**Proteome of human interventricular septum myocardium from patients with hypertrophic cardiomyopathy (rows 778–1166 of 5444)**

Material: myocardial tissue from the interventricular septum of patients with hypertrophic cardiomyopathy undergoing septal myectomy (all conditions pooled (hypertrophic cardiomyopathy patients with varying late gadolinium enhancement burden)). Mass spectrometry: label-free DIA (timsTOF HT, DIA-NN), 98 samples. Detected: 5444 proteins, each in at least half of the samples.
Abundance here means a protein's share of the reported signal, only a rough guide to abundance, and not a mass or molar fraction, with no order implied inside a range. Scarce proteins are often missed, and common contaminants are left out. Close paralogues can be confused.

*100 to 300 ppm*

- A0A5C2FZH6 – IGL c1660_light_IGLV1-40_IGLJ2
- A1BG
- ABHD10
- ABHD11
- ADHFE1
- AEBP1
- AGK
- AGRN
- AHCY
- AKR1A1
- AKR7A2
- ALDH3A2
- AMT
- ANK3
- ANXA3
- APOA4
- AQP1
- ARFGEF2
- ARHGAP1
- ARHGDIA
- ARHGEF1
- ARPC3
- ASXL2
- AUH
- B2M
- B3KNG6 – cDNA FLJ14554 fis, clone NT2RM2001839, highly similar to Calumenin
- B7Z4V4 – cDNA FLJ50589, highly similar to Periostin
- BCAM
- BCKDHA
- BCL2L13
- BCS1L
- BPIFB1
- CAP2
- CAPN1
- CAVIN4
- CBR1
- CCT3
- CCT4
- CCT5
- CCT6A
- CCT7
- CD55
- CD58
- CDC37
- CES2
- CFB
- CFH
- CFI
- CHCHD4
- CHCHD6
- CHMP4B
- CILP
- CKAP4
- CLIC1
- CMA1
- CMC2
- CNDP2
- CNN1
- CNRIP1
- COL14A1
- COL5A1
- COPB2
- COQ5
- COX17
- COX7A2L
- CPA3
- CPNE3
- CPT2
- CSNK2B
- CUL4A
- CYB5B
- cytB
- DARS1
- DCTN3
- DDAH1
- DDAH2
- DDB1
- DNAJA3
- DNAJB4
- DNAJB6
- DNAJC11
- DPT
- DSG2
- DTNA
- DYNC1I2
- ECHDC2
- EEF1G
- EGLN3
- EHD1
- EHD4
- EIF4A2
- ELOB
- ELOC
- EMILIN1
- ENO2
- ENTPD1
- ERLIN2
- FAHD1
- FAM210A
- FDXR
- FGA
- FGG
- FKBP3
- FLII
- FLOT1
- FN3K
- FSD2
- FTL
- GDI1
- GET3
- GFM1
- GHITM
- GLOD4
- GLRX3
- GNG12
- GPC1
- GPKOW
- HAPLN1
- HBD
- HDHD5
- HEBP1
- HEBP2
- HEXB
- HIBCH
- HLA-A
- HMGB2
- HMGCL
- HMGN3
- HNRNPA1
- HNRNPA3
- HNRNPD
- HNRNPH2
- HNRNPM
- HNRNPU
- HOOK2
- HP1BP3
- HSD17B8
- HSPA12B
- HSPA4
- IBA57
- ILK
- ILVBL
- IMPA1
- IPO5
- IQGAP2
- ISOC1
- ITIH1
- ITIH3
- JPH2
- KLHL41
- KNG1
- KRT8
- LACTB
- LAMA4
- LAMP1
- LAMP2
- LAP3
- LASP1
- LIMS1
- LMAN1
- LMAN2
- LRPAP1
- LTBP2
- LYPLAL1
- LYRM7
- MAP1LC3A
- MAP4
- MAPK1
- MAPRE2
- MCAM
- MECR
- MFAP2
- MFAP4
- MFGE8
- MLEC
- MPV17
- MRPS12
- MRPS30
- MRPS34
- MRPS5
- MRRF
- MT-CO3
- MYH14
- MYH4
- MYL7
- MYO1C
- NAP1L4
- NFS1
- NHLRC2
- NIPSNAP3B
- NOL3
- NOSTRIN
- NPTN
- NUTF2
- O95101 – Cytochrome c oxidase subunit
- OLA1
- OPA3
- PA2G4
- PALLD
- PALMD
- PCBD2
- PCCB
- PDCD6
- PDCD6IP
- PDF
- PEA15
- PGRMC2
- PITPNA
- PITRM1
- pk
- PLG
- PMPCA
- PMPCB
- PNPO
- POPDC1
- PPA2
- PPP1CA
- PPP1CB
- PPP2CA
- PPP2R5D
- PRKCSH
- PRPS1
- PRPSAP2
- PRXL2A
- PSMA4
- PSMA6
- PSMB1
- PSMB2
- PSMB4
- PSMB6
- PSMC4
- PSMC5
- PSMD2
- PSMD3
- PSME1
- PTGDS
- PTGES3
- PTGR2
- PURA
- Q59GM9 – Alpha-1,4 glucan phosphorylase
- RAB14
- RAB2A
- RAB3GAP2
- RAB7A
- RACK1
- RALY
- RBMX
- RDX
- RHOA
- RMDN1
- ROMO1
- RPL11
- RPL13
- RPL15
- RPL18
- RPL19
- RPL22
- RPL23A
- RPL27
- RPL30
- RPL31
- RPL34
- RPL35A
- RPL3L
- RPL7A
- RPL8
- RPLP0
- RPN1
- RPS10
- RPS12
- RPS15A
- RPS19
- RPS21
- RPS27
- RPS3
- RPS7
- RRBP1
- RSU1
- RTCB
- SBDS
- SEPTIN2
- SERPINA3
- SFPQ
- SFXN1
- SKP1
- SLC25A24
- SLC8A1
- SLIRP
- SMARCC2
- SPR
- SPTB
- SSBP1
- STBD1
- STIP1
- STOML2
- SUB1
- SUN1
- SYNCRIP
- SYNGR2
- TACC2
- TACO1
- TALDO1
- TBC1D17
- TBRG4
- TFAM
- THRAP3
- TIMM21
- TIMM8A
- TKT
- TMEM109
- TMEM126A
- TMEM245
- TMEM65
- TMLHE
- TOMM20
- TOMM5
- TPSB2
- TUBA8
- TUBB2A
- TUBB6
- TXNDC17
- TXNRD1
- TXNRD2
- UBE2D3
- UBE2L3
- UBE2V2
- UBE3C
- UCHL1
- VAT1
- VPS11
- VPS13A
- WARS1
- WDR87
- WWC3
- YBX1
- YWHAH

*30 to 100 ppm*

- A0A7S5C217 – IGH c2427_heavy_IGHV3-23_IGHD2-2_IGHJ4
- APMAP
- ARL8B
- CD63
- COX6A1
- DARS2
- DHX9
- DKFZp779H1622
- ECHDC3
- EDF1
- EEA1
- EMD
- EPHX1
- FAHD2A
- FBLN5
- FDX1
- FECH
- FNDC3A
- GNAI2
- GPX4
- GRPEL1
- HNRNPUL2
- IGKV2-29
- ILF3
- ISCU
- ISOC2
- KPNA4
- LACTB2
- MAPRE1
- MTPN
- NIPSNAP3A
- NT5C
- PDP1
- PFDN5
- PGD
- PPIL1
- PSMA3
- RAB10
- RPL21
- RPS16
- RPS28
- RTN4IP1
- SCAMP1
- SLC16A1
- SLC2A4
- SMPX
- SPEG
- SRSF2
- SUOX
- TIMM44
- TMED10
- TMEM11
- UPF1